## Homo sapiens Alpha-ketoglutarate-dependent dioxygenase alkB homolog 3 (ALKBH3) [Q96Q83]

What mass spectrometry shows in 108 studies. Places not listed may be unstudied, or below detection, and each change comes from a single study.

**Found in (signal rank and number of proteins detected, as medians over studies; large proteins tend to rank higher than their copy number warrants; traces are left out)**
germinal vesicle oocytes | no. 2200 of 6000 (1 study)
2-cell embryo | no. 2500 of 6100 (1 study)
AML cells | no. 2800 of 6200 (2 studies, 2400 to 3200)
T cells | no. 2700 of 4400 (1 study)
HEK293A cells | no. 2800 of 4400 (1 study)
mesangial cells | no. 3600 of 6800 (1 study)
SK-MEL-28 cells | no. 4600 of 11000 (1 study)
MD55A3 cells | no. 3900 of 7700 (1 study)
MOLT-4 cells | no. 3700 of 6100 (1 study)
MDA-MB-231 cells | no. 4100 of 7000 (4 studies, 2500 to 6600)
IMR-90 cells | no. 4600 of 8800 (1 study)
MDA-MB-468 cells | no. 5100 of 11000 (1 study)
skeletal muscle | no. 3600 of 5100 (1 study)
LM2 cells | no. 4300 of 7100 (1 study)
SUM159PT cells | no. 3800 of 5500 (1 study)
K029A cells | no. 4100 of 6600 (1 study)
iPSC-derived macrophages | no. 4300 of 7200 (2 studies, 3400 to 5300)
QBI-293 cells | no. 4300 of 7000 (1 study)
JJN-3 cells | no. 4700 of 8400 (1 study)
iPSC-derived dopaminergic neurons | no. 4900 of 8800 (1 study)
SNU-C5 cells (Homo sapiens with Escherichia coli) | no. 5000 of 9100 (1 study)
SNU-C5 cells | no. 4700 of 8000 (1 study)
RKO cells | no. 4500 of 7300 (1 study)
MFM223 and MDA-MB-231 cells | no. 4400 of 6900 (1 study)
HEK293 cells | no. 4900 of 8200 (13 studies, middle half 4400 to 5300)
PC-3 cells | no. 4700 of 7700 (2 studies, 3900 to 5600)
SK-N-BE(2) cells | no. 4700 of 7600 (1 study)
cholangiocytes | no. 4700 of 7500 (1 study)
induced pluripotent stem cells | no. 4800 of 7900 (2 studies, 4700 to 5000)
SW620 cells | no. 4500 of 6800 (3 studies, 1900 to 5200)
HaCaT cells | no. 5200 of 9000 (2 studies, 4000 to 6300)
TEX cells | no. 4500 of 6800 (1 study)
A375 cells | no. 4900 of 8000 (3 studies, 2400 to 5900)
HUVEC | no. 4400 of 6500 (1 study)
HCT116 cells | no. 5200 of 8800 (4 studies, 3300 to 5900)
MV4-11 cells | no. 5100 of 8400 (2 studies, 3800 to 6400)
HEK293T cells | no. 4800 of 7400 (10 studies, middle half 4000 to 5300)
Jurkat cells | no. 4900 of 7600 (6 studies, 3300 to 6200)
Flp-In T-REx 293 cells | no. 5200 of 8300 (1 study)
T-ALL cells | no. 5000 of 7500 (1 study)
mobilized peripheral blood CD34+ cells | no. 5300 of 8300 (1 study)
HMC3 cells | no. 5200 of 8200 (1 study)
HFFF-TERT fibroblasts (Homo sapiens with human cytomegalovirus) | no. 5000 of 7300 (1 study)
SW480 cells | no. 5400 of 8500 (3 studies, 5200 to 5900)
THP-1 cells | no. 4900 of 7100 (1 study)
1321N1 cells | no. 6100 of 11000 (1 study)
LPS141 cells | no. 5400 of 8200 (1 study)
LS180 cells | no. 6200 of 11000 (1 study)
NALM-6 cells | no. 5400 of 8100 (1 study)
LNCaP cells | no. 5700 of 8800 (1 study)
NCI-H1975 cells | no. 5500 of 7900 (1 study)
BLM cells | no. 5400 of 7700 (1 study)
A549 cells | no. 5500 of 7900 (1 study)
PANC-1 cells | no. 5700 of 8500 (2 studies, 5600 to 5800)
lymphoma cell lines | no. 5900 of 9100 (1 study)
HAP1 cells | no. 5900 of 9000 (2 studies, 5700 to 6100)
NCI-H929 cells | no. 5800 of 8500 (1 study)
T-REx-293 cells | no. 6200 of 8900 (1 study)

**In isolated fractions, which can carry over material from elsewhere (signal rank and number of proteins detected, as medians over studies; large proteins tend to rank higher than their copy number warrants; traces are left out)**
LS1034 cells, culture medium | no. 1000 of 5700 (1 study)

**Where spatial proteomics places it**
nucleus | U2OS cells
cytosol | HEK293 cells

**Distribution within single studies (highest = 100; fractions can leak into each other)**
haematopoietic and lymphoid cancer cell lines 100, large intestine cancer cell lines 57, stomach cancer cell lines 53, thyroid cancer cells 51, down to autonomic ganglia cancer cell lines 21
T47D cells 100, SUM149PT cells 72, MDA-MB-157 cells 67, BT-20 cells 65, down to CAL-51 cells 26
MDA-MB-468 cells 100, HCC1937 cells 74, MDA-MB-231 cells 52, SUM185PE cells 50, down to HCC1599 cells 30
Hep3B cells 100, PH5CH hepatocytes 63, HuH-1 cells 62, HLE cells 48, down to HepG2 cells 22
Hep3B cells 100, PH5CH cells 63, HuH-1 cells 63, HLE cells 48, down to HepG2 cells 22

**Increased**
EBV infection (4 days) vs uninfected [primary B cells isolated from human peripheral blood and cultured]: 1.7-fold (n=3)
EBV infection (7 days) vs uninfected [primary B cells isolated from human peripheral blood and cultured]: 1.7-fold (n=3)
EBV infection (14 days) vs uninfected [primary B cells isolated from human peripheral blood and cultured]: 1.6-fold (n=3)
Torin plus CK2 inhibitor vs Torin alone [cultured human cells (FamC set)]: 1.9-fold (n=4)
Torin plus ATR inhibitor vs Torin alone [cultured human cells (FamC set)]: 1.5-fold (n=4)
FBL knockdown vs scrambled control, 96 h [cultured human cells]: 1.4-fold (n=3)
BRG1 knockout after 8 months vs early time point [human HCT116 colorectal cancer cells]: 1.3-fold (n=2)
DMAC1 knockout vs wild type [human HEK293T cells]: 2.6-fold (n=3)
NDUFB10 knockout vs wild type [human HEK293T cells]: 1.5-fold (n=3)
MG132 vs DMSO in complete medium [human HEK293T cells]: 2.2-fold (n=4)
MG132 vs DMSO in cysteine-free medium [human HEK293T cells]: 2.8-fold (n=4)
Torin2 (24 h) vs DMSO [human HMC3 microglial cells]: 1.8-fold (n=3)
passage 0 vs day 17 of differentiation [human induced pluripotent stem cells differentiated into keratinocytes in culture]: 1.8-fold (n=5)
PC3 prostate cancer cells vs benign RWPE-1 cells, both in MEM [human PC3 prostate cancer cells vs human RWPE-1 benign prostate epithelial cells]: 2.2-fold (n=3)
48 h after enzymatic dissociation vs undissociated monolayer [human induced pluripotent stem cell-derived retinal pigment epithelium monolayers]: 1.3-fold (n=3)

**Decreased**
22Rv1 prostate cancer cells vs benign RWPE-1 cells, both in MEM [human 22Rv1 prostate cancer cells vs human RWPE-1 benign prostate epithelial cells]: quantified only in RWPE-1 MEM (n=3)
CR-1-31-B (10 nM, 36 h) vs DMSO [human A375 melanoma cells]: quantified only in A375 DMSO (n=4)
5 µM FRB44 vs untreated [patient-derived GNS166 glioma stem cells cultured as adherent neural stem cell cultures]: 1.5-fold (n=4)
CB039 (24 h) vs DMSO [human HCT-116 colon cancer cells]: 2.3-fold (n=4)
CB093 (24 h) vs DMSO [human HCT-116 colon cancer cells]: 1.8-fold (n=4)
chronic heat stress 39 °C for 1 day vs 37 °C, wild type [human HEK293T cells]: 1.5-fold (n=3)
chronic heat stress 39 °C for 4 days vs 37 °C, wild type [human HEK293T cells]: 2.6-fold (n=3)
chronic heat stress 39 °C for 4 days vs 37 °C, Hsp90α knockout [human HEK293T cells]: 2.3-fold (n=3)
chronic heat stress 39 °C for 1 day vs 37 °C, Hsp90β knockout [human HEK293T cells]: 1.5-fold (n=3)
chronic heat stress 39 °C for 4 days vs 37 °C, Hsp90β knockout [human HEK293T cells]: 2.3-fold (n=3)
Inflachromene (5 days) vs untreated [proliferative early-passage human IMR90 lung fibroblasts]: 1.6-fold (n=3)
day 2 vs day 0 of neuronal differentiation [H9 human embryonic stem cells differentiating into induced neurons by NGN2 induction]: 1.5-fold (n=2)
day 4 vs day 0 of neuronal differentiation [H9 human embryonic stem cells differentiating into induced neurons by NGN2 induction]: 1.6-fold (n=2)
day 6 vs day 0 of neuronal differentiation [H9 human embryonic stem cells differentiating into induced neurons by NGN2 induction]: 1.7-fold (n=2)
day 10 vs day 0 of neuronal differentiation [H9 human embryonic stem cells differentiating into induced neurons by NGN2 induction]: 1.3-fold (n=2)
day 12 vs day 0 of neuronal differentiation [H9 human embryonic stem cells differentiating into induced neurons by NGN2 induction]: 1.3-fold (n=2)
day 7 of neuronal differentiation vs undifferentiated iPSCs [human KOLF2.1J iPSCs differentiated into neurons in culture]: 1.7-fold (n=5)
day 10 of neuronal differentiation vs undifferentiated iPSCs [human KOLF2.1J iPSCs differentiated into neurons in culture]: 1.6-fold (n=5)
day 14 of neuronal differentiation vs undifferentiated iPSCs [human KOLF2.1J iPSCs differentiated into neurons in culture]: 2.4-fold (n=5)
day 21 of neuronal differentiation vs undifferentiated iPSCs [human KOLF2.1J iPSCs differentiated into neurons in culture]: 2.8-fold (n=5)
day 28 of neuronal differentiation vs undifferentiated iPSCs [human KOLF2.1J iPSCs differentiated into neurons in culture]: 3.4-fold (n=5)
chronic BRAF-inhibitor resistant vs parental, both DMSO-treated [human K029A melanoma cells]: 1.5-fold (n=3)
LNCaP prostate cancer cells vs benign RWPE-1 cells, both in MEM [human LNCaP prostate cancer cells vs human RWPE-1 benign prostate epithelial cells]: quantified only in RWPE-1 MEM (n=3)
compound T (48 h) vs DMSO [human LNCaP cells]: 1.8-fold (n=3)
co-culture with neural progenitor cells vs spheroids alone [human MCF-7 breast cancer cells FACS-sorted from 3D spheroids]: 1.8-fold (n=4)
radioresistant vs parental (radiosensitive) [human MDA-MB-231 triple-negative breast cancer cells]: 3.6-fold (n=3)
sotorasib (5 days) vs DMSO [human pancreatic ductal adenocarcinoma cells]: 1.6-fold (n=3)
5 uM brequinar (24 h) vs DMSO [human PaTu-8988T pancreatic cancer cells]: 1.6-fold (n=3)
compound T (48 h) vs DMSO [human PC3 cells]: 1.5-fold (n=3)
JNJ-64619178 plus indisulam (96 h) vs DMSO [human PSN1 pancreatic cancer cells]: 2.9-fold (n=8)

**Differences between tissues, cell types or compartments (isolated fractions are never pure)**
nucleus vs cytosol, resting cells [Homo sapiens CD4+ T cells]: 2-fold lower (n=3)
membrane/organelle fraction vs cytosol, resting cells [Homo sapiens CD4+ T cells]: 2-fold lower (n=3)
HepG2 cells vs PH5CH hepatocytes [Homo sapiens]: 2.9-fold lower (n=3)

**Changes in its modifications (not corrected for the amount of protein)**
K19 acetylation (Q96Q83): KANSL2 knockout vs wild type [human JJN3 multiple myeloma cells]: 1.7-fold lower (n=4)
Y127 phosphorylation (Q96Q83): imatinib vs untreated in K562 [human K562 chronic myeloid leukemia cells and their imatinib-resistant derivative ImR]: 2.6-fold lower (n=4)